Title: LOC_Os10g11140 – phosphoglucomutase (alpha-D-glucose-1,6-bisphosphate-dependent) in Oryza sativa

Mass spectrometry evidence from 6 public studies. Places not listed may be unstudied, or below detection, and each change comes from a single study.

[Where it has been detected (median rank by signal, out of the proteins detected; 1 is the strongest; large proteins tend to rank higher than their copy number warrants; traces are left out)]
- leaf (Oryza sativa with Magnaporthe oryzae) | rank 150 of 2300 (1 study)
- leaf | rank 270 of 6200 (3 studies, 200 to 280)
- anther | rank 250 of 1700 (1 study)
- shoot (Oryza sativa with Rhizoctonia solani) | rank 610 of 4300 (1 study)
- shoot | rank 620 of 4300 (1 study)
- seedling | rank 840 of 4200 (1 study)